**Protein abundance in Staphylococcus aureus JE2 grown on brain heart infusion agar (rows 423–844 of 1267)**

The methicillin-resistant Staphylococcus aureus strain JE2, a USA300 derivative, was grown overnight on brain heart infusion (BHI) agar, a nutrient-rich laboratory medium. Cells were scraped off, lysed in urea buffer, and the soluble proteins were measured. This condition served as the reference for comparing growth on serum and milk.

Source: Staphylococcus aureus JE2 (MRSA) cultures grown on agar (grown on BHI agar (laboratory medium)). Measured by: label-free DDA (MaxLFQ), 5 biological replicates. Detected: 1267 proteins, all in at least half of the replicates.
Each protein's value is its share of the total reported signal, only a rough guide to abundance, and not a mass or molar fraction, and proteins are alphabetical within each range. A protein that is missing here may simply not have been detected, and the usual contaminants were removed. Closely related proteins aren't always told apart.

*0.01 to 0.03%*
Gene name	Protein name
accA	Acetyl-coenzyme A carboxylase carboxyl transferase subunit alpha
accC	Biotin carboxylase
agrA	Accessory gene regulator protein A
alaS	Alanine--tRNA ligase
ald2	Alanine dehydrogenase 2
aldA2	Aldehyde dehydrogenase
alr	Alanine racemase
alsS	Alpha-acetolactate synthase
ampA	Cytosol aminopeptidase
argF	Ornithine carbamoyltransferase
argR	Arginine repressor
azo1	FMN-dependent NADPH-azoreductase
azoR	FMN-dependent NADH:quinone oxidoreductase
budA	Alpha-acetolactate decarboxylase
cbf1	Cmp-binding-factor 1
ccpA	Catabolite control protein A
cidC	Pyruvate oxidase
clpB	Chaperone protein ClpB
clpX	ATP-dependent Clp protease ATP-binding subunit ClpX
cmk	Cytidylate kinase
coa	Staphylocoagulase
cshA	DEAD-box ATP-dependent RNA helicase CshA
cshB	DEAD-box ATP-dependent RNA helicase CshB
cvfB	Conserved virulence factor B
cysE	Serine acetyltransferase
cysS	Cysteine--tRNA ligase
def	Peptide deformylase
der	GTPase Der
dltD	Protein DltD
dnaJ	Chaperone protein DnaJ
epiF	Lantibiotic epidermin immunity protein F
era	GTPase Era
esaA	Type VII secretion system accessory factor EsaA
ezrA	Septation ring formation regulator EzrA
fabD	Malonyl CoA-acyl carrier protein transacylase
fabH	Beta-ketoacyl-[acyl-carrier-protein] synthase III
fabZ	3-hydroxyacyl-[acyl-carrier-protein] dehydratase FabZ
femA	Aminoacyltransferase FemA
femB	Methicillin resistance protein FemB
femX	Lipid II:glycine glycyltransferase
fmt	Methionyl-tRNA formyltransferase
fnbA	Fibronectin-binding protein A
folE2	GTP cyclohydrolase FolE2
folP	Dihydropteroate synthase
fruA	Fructose specific permease
ftsH	ATP-dependent zinc metalloprotease FtsH
ftsY	Signal recognition particle receptor FtsY
gatD	Lipid II isoglutaminyl synthase (glutamine-hydrolyzing) subunit GatD
gcvPA	Probable glycine dehydrogenase (decarboxylating) subunit 1
gcvPB	Probable glycine dehydrogenase (decarboxylating) subunit 2
gcvT	Aminomethyltransferase
glk	Glucokinase
glpK	Glycerol kinase
glpP	Glycerol uptake operon antiterminator regulatory protein
glpQ	Glycerophosphoryl diester phosphodiesterase
gmk	Guanylate kinase
gpsA	Glycerol-3-phosphate dehydrogenase [NAD(P)+]
gyrA	DNA gyrase subunit A
gyrB	DNA gyrase subunit B
hemH	Coproporphyrin III ferrochelatase
hflX	GTPase HflX
hprK	HPr kinase/phosphorylase
hsdR	Type I restriction enzyme endonuclease subunit
hslO	33 kDa chaperonin
hslU	ATP-dependent protease ATPase subunit HslU
hslV	ATP-dependent protease subunit HslV
hutG	Formimidoylglutamase
hutI	Imidazolonepropionase
ilvB	Acetolactate synthase
ipdC	Indole-3-pyruvate decarboxylase
isdA	Iron-regulated surface determinant protein A
isdH	Iron-regulated surface determinant protein H
isdI	Heme oxygenase (staphylobilin-producing) 2
lctP	L-lactate permease
leuS	Leucine--tRNA ligase
lipM	Octanoyltransferase LipM
lysA	Diaminopimelate decarboxylase
manA	Mannose-6-phosphate isomerase
map	Methionine aminopeptidase
menG	Demethylmenaquinone methyltransferase
metK	S-adenosylmethionine synthase
metS	Methionine--tRNA ligase
mnmA	tRNA-specific 2-thiouridylase MnmA
mnmG	tRNA uridine 5-carboxymethylaminomethyl modification enzyme MnmG
moaB	Molybdenum cofactor biosynthesis protein B
moaD	Molybdopterin synthase sulfur carrier subunit
moeA	Molybdopterin molybdenumtransferase
mreC	Cell shape-determining protein MreC
msrA	Peptide methionine sulfoxide reductase MsrA
mtlF	PTS system mannitol-specific EIICB component
mtnN	5'-methylthioadenosine/S-adenosylhomocysteine nucleosidase
murA	UDP-N-acetylglucosamine 1-carboxyvinyltransferase
murB	UDP-N-acetylenolpyruvoylglucosamine reductase
murC	UDP-N-acetylmuramate--L-alanine ligase
murF	UDP-N-acetylmuramoyl-tripeptide--D-alanyl-D-alanine ligase
murG	UDP-N-acetylglucosamine--N-acetylmuramyl-(pentapeptide) pyrophosphoryl-undecaprenol N-acetylglucosamine transferase
murI	Glutamate racemase
murP	PTS system MurNAc-GlcNAc-specific EIIBC component
murT	Lipid II isoglutaminyl synthase (glutamine-hydrolyzing) subunit MurT
nagA	N-acetylglucosamine-6-phosphate deacetylase
nagB	Glucosamine-6-phosphate deaminase
nfo	Probable endonuclease 4
nupC	Pyrimidine nucleoside transport protein
nusB	Transcription antitermination protein NusB
obg	GTPase Obg
opuCc	Glycine betaine/carnitine/choline ABC transporter
panB	3-methyl-2-oxobutanoate hydroxymethyltransferase
panC	Pantothenate synthetase
pbpA	Penicillin-binding protein 1
pepS	Aminopeptidase PepS
pflA	Pyruvate formate-lyase-activating enzyme
pheS	Phenylalanine--tRNA ligase alpha subunit
pheT	Phenylalanine--tRNA ligase beta subunit
plsX	Phosphate acyltransferase
polA	DNA polymerase I
polC	DNA polymerase III PolC-type
prfA	Peptide chain release factor 1
prfC	Peptide chain release factor 3
proS	Proline--tRNA ligase
ptpA	Low molecular weight protein-tyrosine-phosphatase PtpA
purB	Adenylosuccinate lyase
purH	Bifunctional purine biosynthesis protein PurH
purR	Pur operon repressor
purS	Phosphoribosylformylglycinamidine synthase subunit PurS
putA	proline dehydrogenase
pyc	Pyruvate carboxylase
pyrE	Orotate phosphoribosyltransferase
pyrF	Orotidine 5'-phosphate decarboxylase
pyrR	Bifunctional protein PyrR
qoxB	Probable quinol oxidase subunit 1
rex	Redox-sensing transcriptional repressor Rex
rho	Transcription termination factor Rho
rot	HTH-type transcriptional regulator rot
rpiA	Ribose-5-phosphate isomerase A
rpmB	Large ribosomal subunit protein bL28
rpmI	Large ribosomal subunit protein bL35
rpmJ	Large ribosomal subunit protein bL36
rpoD	RNA polymerase sigma factor SigA
rsfS	Ribosomal silencing factor RsfS
rsgA	Small ribosomal subunit biogenesis GTPase RsgA
SAUSA300_0049	Uncharacterized protein
SAUSA300_0247	Putative teichoic acid biosynthesis protein B
SAUSA300_0251	Putative teichoic acid biosynthesis protein
SAUSA300_0274	Uncharacterized protein
SAUSA300_0289	TIGR01741 family protein
SAUSA300_0298	TIGR01741 family protein
SAUSA300_0324	Luciferase-like domain-containing protein
SAUSA300_0330	Ascorbate-specific PTS system EIIC component
SAUSA300_0355	Probable acetyl-CoA acyltransferase
SAUSA300_0419	Uncharacterized lipoprotein SAUSA300_0419
SAUSA300_0422	Uncharacterized protein
SAUSA300_0440	MutT/nudix family protein
SAUSA300_0460	Protein from nitrogen regulatory protein P-II (GLNB) family
SAUSA300_0483	Tetrapyrrole methylase family protein
SAUSA300_0517	Putative TrmH family tRNA/rRNA methyltransferase
SAUSA300_0541	Deoxynucleoside kinase family protein
SAUSA300_0553	DUF1806 family protein
SAUSA300_0556	SIS domain protein
SAUSA300_0617	Na+/H+ antiporter
SAUSA300_0620	ABC transporter ATP-binding protein
SAUSA300_0638	phosphoenolpyruvate--glycerone phosphotransferase
SAUSA300_0666	Cytokinin riboside 5-monophosphate phosphoribohydrolase
SAUSA300_0721	Transferrin receptor
SAUSA300_0726	Glycerate kinase family protein
SAUSA300_0733	DegV family protein
SAUSA300_0753	Epimerase family protein SAUSA300_0753
SAUSA300_0778	Uncharacterized protein
SAUSA300_0786	Organic hydroperoxide resistance protein-like
SAUSA300_0795	Putative thioredoxin
SAUSA300_0822	Iron-sulfur cluster assembly SufBD family protein SAUSA300_0822
SAUSA300_0832	DUF86 domain-containing protein
SAUSA300_0859	NADH-dependent flavin oxidoreductase
SAUSA300_0874	Cof-type HAD-IIB family hydrolase
SAUSA300_0882	YbhB/YbcL family Raf kinase inhibitor-like protein
SAUSA300_0905	Putative adenylate cyclase
SAUSA300_0906	UPF0738 protein SAUSA300_0906
SAUSA300_0923	Serine protease HtrA-like
SAUSA300_0929	Uncharacterized protein
SAUSA300_0930	lipoate--protein ligase
SAUSA300_0956	GCN5-related N-acetyltransferase
SAUSA300_0958	Transcriptional regulator
SAUSA300_0982	DUF697 domain-containing protein
SAUSA300_0997	UPF0223 protein SAUSA300_0997
SAUSA300_1040	Cell division protein ZapA
SAUSA300_1050	dITP/XTP pyrophosphatase
SAUSA300_1129	UPF0122 protein SAUSA300_1129
SAUSA300_1171	Peptidase M16 C-terminal domain-containing protein
SAUSA300_1181	TIGR00282 family metallophosphoesterase
SAUSA300_1184	Thiamine-binding protein domain-containing protein
SAUSA300_1197	Glutathione peroxidase
SAUSA300_1213	LSM domain protein
SAUSA300_1236	CAP domain-containing protein
SAUSA300_1261	Putative glutamyl aminopeptidase
SAUSA300_1296	DUF1033 family protein
SAUSA300_1304	Uncharacterized protein
SAUSA300_1336	Uncharacterized protein
SAUSA300_1351	Zinc metallopeptidase
SAUSA300_1369	Pyridine nucleotide-disulfide oxidoreductase
SAUSA300_1456	Alpha-amylase
SAUSA300_1458	Glyoxalase family protein
SAUSA300_1492	Putative lipoprotein
SAUSA300_1506	Thiamine-binding protein domain-containing protein
SAUSA300_1524	CBS domain pair protein
SAUSA300_1534	NfeD-like C-terminal domain-containing protein
SAUSA300_1548	ComE operon protein 2
SAUSA300_1554	Uncharacterized protein
SAUSA300_1583	Rrf2 family transcriptional regulator
SAUSA300_1590	GTP pyrophosphokinase
SAUSA300_1653	UPF0173 metal-dependent hydrolase SAUSA300_1653
SAUSA300_1654	Uncharacterized peptidase SAUSA300_1654
SAUSA300_1665	Uncharacterized protein
SAUSA300_1673	1-acyl-sn-glycerol-3-phosphate acyltransferases
SAUSA300_1683	Chorismate mutase/phospho-2-dehydro-3-deoxyheptonate aldolase
SAUSA300_1691	Glutamyl-aminopeptidase
SAUSA300_1720	Mannosyl-glycoprotein endo-beta-N-acetylglucosamidase-like domain-containing protein
SAUSA300_1729	NERD domain-containing protein
SAUSA300_1792	YhaN AAA domain-containing protein
SAUSA300_1793	Calcineurin-like phosphoesterase domain-containing protein
SAUSA300_1891	NETI motif-containing protein
SAUSA300_1894	Nicotinate phosphoribosyltransferase
SAUSA300_1898	Pectate lyase superfamily protein domain-containing protein
SAUSA300_1908	Uncharacterized protein
SAUSA300_1960	Putative phage-related DNA recombination protein
SAUSA300_1961	PhiPVL ORF41-like protein
SAUSA300_1970	Putative exonuclease
SAUSA300_1997	UPF0033 domain-containing protein
SAUSA300_2021	S1 RNA binding domain protein
SAUSA300_2076	Putative aldehyde dehydrogenase
SAUSA300_2085	DUF2750 domain-containing protein
SAUSA300_2093	DUF393 domain-containing protein
SAUSA300_2094	EVE domain-containing protein
SAUSA300_2100	Lytic regulatory protein
SAUSA300_2102	Haloacid dehalogenase-like hydrolase
SAUSA300_2130	Probable uridylyltransferase SAUSA300_2130
SAUSA300_2234	Inosine-uridine preferring nucleoside hydrolase
SAUSA300_2251	Dehydrogenase family protein
SAUSA300_2257	DUF1641 domain-containing protein
SAUSA300_2258	Putative formate dehydrogenase SAUSA300_2258
SAUSA300_2272	Activator of Hsp90 ATPase homologue 1/2-like C-terminal domain-containing protein
SAUSA300_2317	Putative zinc-binding dehydrogenase
SAUSA300_2343	nitrate reductase (quinone)
SAUSA300_2348	Uncharacterized protein
SAUSA300_2400	Glutamyl-aminopeptidase
SAUSA300_2422	Uncharacterized oxidoreductase SAUSA300_2422
SAUSA300_2432	8-oxo-dGTP diphosphatase
SAUSA300_2447	DUF2188 domain-containing protein
SAUSA300_2462	Putative NAD(P)H nitroreductase SAUSA300_2462
SAUSA300_2473	Alpha/beta hydrolase fold-3 domain-containing protein
SAUSA300_2474	Thioredoxin domain-containing protein
SAUSA300_2483	3-hydroxy-3-methylglutaryl coenzyme A reductase
SAUSA300_2492	Acetyltransferase
SAUSA300_2513	NmrA-like domain-containing protein
SAUSA300_2578	Putative phage infection protein
SAUSA300_2626	DinB-like domain-containing protein
sbcC	Nuclease SbcCD subunit C
scrB	Sucrose-6-phosphate hydrolase
secF	Multifunctional fusion protein
sek	Staphylococcal enterotoxin K
sepF	Cell division protein SepF
seq	Staphylococcal enterotoxin Q
smc	Chromosome partition protein Smc
srtA	Sortase
ssb	Single-stranded DNA-binding protein
sufC	FeS assembly ATPase SufC
sufD	FeS assembly protein SufD
tag	DNA-3-methyladenine glycosidase
tetR	Biofilm operon icaADBC HTH-type negative transcriptional regulator IcaR
thyA	Thymidylate synthase
trmFO	Methylenetetrahydrofolate--tRNA-(uracil-5-)-methyltransferase TrmFO
trpS	Tryptophan--tRNA ligase
typA	Large ribosomal subunit assembly factor BipA
tyrS	Tyrosine--tRNA ligase
vraR	DNA-binding response regulator
walR	Transcriptional regulatory protein WalR
ychF	Ribosome-binding ATPase YchF
zwf	Glucose-6-phosphate 1-dehydrogenase

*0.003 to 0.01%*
Symbol	Protein name
accD	Acetyl-coenzyme A carboxylase carboxyl transferase subunit beta
apt	Adenine phosphoribosyltransferase
betA	Oxygen-dependent choline dehydrogenase
bglA	6-phospho-beta-glucosidase
cdd	Cytidine deaminase
coaBC	Coenzyme A biosynthesis bifunctional protein CoaBC
coaE	Dephospho-CoA kinase
coaW	Type II pantothenate kinase
copB	Probable copper-transporting P-type ATPase B
ctpA	Probable CtpA-like serine protease
dagK	Diacylglycerol kinase
divIB	Cell division protein DivIB
dnaI	Primosomal protein DnaI
dtd	D-aminoacyl-tRNA deacylase
efb	Fibrinogen-binding protein
egtUBC	Probable ergothioneine transporter EgtUBC
emp	Extracellular matrix protein-binding protein emp
estA	S-formylglutathione hydrolase
fur	Ferric uptake regulation protein
glcB	PTS system glucoside-specific EIICBA component
glmU	Bifunctional protein GlmU
glpF	Glycerol uptake facilitator
graR	Response regulator protein GraR
gtaB	UTP--glucose-1-phosphate uridylyltransferase
gtfB	UDP-N-acetylglucosamine--peptide N-acetylglucosaminyltransferase stabilizing protein GtfB
hemB	Delta-aminolevulinic acid dehydratase
hemC	Porphobilinogen deaminase
hemE	Uroporphyrinogen decarboxylase
holB	DNA polymerase III subunit delta
lepA	Elongation factor 4
lexA	LexA repressor
lytM	lysostaphin
malR	Maltose operon transcriptional repressor
mcsB	Protein-arginine kinase
murE	UDP-N-acetylmuramoyl-L-alanyl-D-glutamate--L-lysine ligase
mutM	Formamidopyrimidine-DNA glycosylase
mutS	DNA mismatch repair protein MutS
mvaD	diphosphomevalonate decarboxylase
nanE	Putative N-acetylmannosamine-6-phosphate 2-epimerase
opuCa	Quaternary amine transport ATP-binding protein
parE	DNA topoisomerase 4 subunit B
pbp3	Penicillin-binding protein 3
pcrA	ATP-dependent DNA helicase
pepT	Peptidase T
perR	Peroxide-responsive repressor PerR
pgcA	Phosphoglucomutase
phoH	PhoH-like protein
phoP	Alkaline phosphatase synthesis transcriptional regulatory protein PhoP
phoR	Sensor protein kinase WalK
pnbA	Carboxylic ester hydrolase
proC	Pyrroline-5-carboxylate reductase
pth	Peptidyl-tRNA hydrolase
recR	Recombination protein RecR
ribF	Riboflavin biosynthesis protein
rluB	Pseudouridine synthase
rnr	Ribonuclease R
rny	Ribonuclease Y
rocF	Arginase
rsmA	Ribosomal RNA small subunit methyltransferase A
rsmH	Ribosomal RNA small subunit methyltransferase H
ruvA	Holliday junction branch migration complex subunit RuvA
saeS	Histidine protein kinase SaeS
sarZ	HTH-type transcriptional regulator SarZ
SAUSA300_0097	DNA2/NAM7 helicase-like C-terminal domain-containing protein
SAUSA300_0107	Na/Pi cotransporter family protein
SAUSA300_0177	Acyl-CoA dehydrogenase
SAUSA300_0230	Putative membrane protein
SAUSA300_0277	Putative staphyloxanthin biosynthesis protein
SAUSA300_0321	BD-FAE-like domain-containing protein
SAUSA300_0329	Putative oxidoreductase
SAUSA300_0394	FAD/NAD(P)-binding Rossmann fold Superfamily
SAUSA300_0407	Exotoxin
SAUSA300_0409	Myeloperoxidase inhibitor SPIN
SAUSA300_0427	Na+-translocating membrane potential-generating system MpsC domain-containing protein
SAUSA300_0589	Aldo/keto reductase family protein
SAUSA300_0651	N-acetylmuramoyl-L-alanine amidase
SAUSA300_0657	DUF402 domain-containing protein
SAUSA300_0677	Putative deoxyribodipyrimidine photolyase
SAUSA300_0711	Putative lipid kinase SAUSA300_0711
SAUSA300_0834	D-isomer specific 2-hydroxyacid dehydrogenase
SAUSA300_0856	Kinase
SAUSA300_0945	isochorismate synthase
SAUSA300_0981	Class I SAM-dependent rRNA methyltransferase
SAUSA300_1004	Uncharacterized protein
SAUSA300_1012	UPF0358 protein SAUSA300_1012
SAUSA300_1018	SCP-like extracellular protein
SAUSA300_1023	16S rRNA (Guanine(966)-N(2))-methyltransferase RsmD
SAUSA300_1081	Purine nucleoside phosphorylase
SAUSA300_1090	Pseudouridine synthase
SAUSA300_1100	PhnB-like domain-containing protein
SAUSA300_1136	Ribosome biogenesis GTPase A
SAUSA300_1155	Zinc metalloprotease
SAUSA300_1223	NERD domain-containing protein
SAUSA300_1299	TelA-like protein SAUSA300_1299
SAUSA300_1350	NTP pyrophosphohydrolase MazG-like domain-containing protein
SAUSA300_1449	MutT/nudix family protein
SAUSA300_1464	Dihydrolipoamide acetyltransferase component of pyruvate dehydrogenase complex
SAUSA300_1466	2-oxoisovalerate dehydrogenase subunit alpha
SAUSA300_1508	DUF910 family protein
SAUSA300_1552	bis(5-nucleosyl)-tetraphosphatase (symmetrical)
SAUSA300_1585	THIF-type NAD/FAD binding fold domain-containing protein
SAUSA300_1650	Uncharacterized protein
SAUSA300_1658	DNA methylase adenine-specific domain-containing protein
SAUSA300_1667	Putative glycerophosphoryl diester phosphodiesterase
SAUSA300_1689	UPF0354 protein SAUSA300_1689
SAUSA300_1692	PepSY domain-containing protein
SAUSA300_1721	Staphylococcal protein
SAUSA300_1739	Excalibur calcium-binding domain-containing protein
SAUSA300_1780	Serine hydrolase family protein
SAUSA300_1846	Aromatic acid exporter family protein
SAUSA300_1853	Transcriptional regulator
SAUSA300_1864	Putative membrane protein
SAUSA300_1888	His repressor
SAUSA300_1895	Nitric oxide synthase oxygenase
SAUSA300_1899	Isochorismatase-like domain-containing protein
SAUSA300_1932	Conserved hypothetical phage protein
SAUSA300_1950	Conserved hypothetical phage protein
SAUSA300_2053	YwpF protein
SAUSA300_2112	YbbR-like domain-containing protein
SAUSA300_2125	Iron-sulfur cluster carrier protein
SAUSA300_2146	Zinc-type alcohol dehydrogenase-like protein
SAUSA300_2163	Uncharacterized hydrolase SAUSA300_2163
SAUSA300_2213	AcrB/AcrD/AcrF family protein
SAUSA300_2260	Inositol monophosphatase family protein
SAUSA300_2295	Uncharacterized protein
SAUSA300_2296	Esterase-like protein
SAUSA300_2330	DUF3139 domain-containing protein
SAUSA300_2332	Heat shock protein
SAUSA300_2351	Zn-binding lipoprotein adcA-like protein
SAUSA300_2387	NAD dependent epimerase/dehydratase family protein
SAUSA300_2402	Antitoxin
SAUSA300_2485	Methylated-DNA--protein-cysteine methyltransferase
SAUSA300_2504	Acyltransferase
SAUSA300_2517	Amidohydrolase family protein
SAUSA300_2527	Uncharacterized protein
SAUSA300_2544	YozE SAM-like domain-containing protein
SAUSA300_2580	Isochorismatase family protein
SAUSA300_2631	Putative N-acetyltransferase
speG	Spermidine N(1)-acetyltransferase
sspB	Cysteine protease
sufS	Probable cysteine desulfurase
tarJ	Ribulose-5-phosphate reductase
tgt	Queuine tRNA-ribosyltransferase
trkA	Potassium uptake protein
uppP	Undecaprenyl-diphosphatase
uvrB	UvrABC system protein B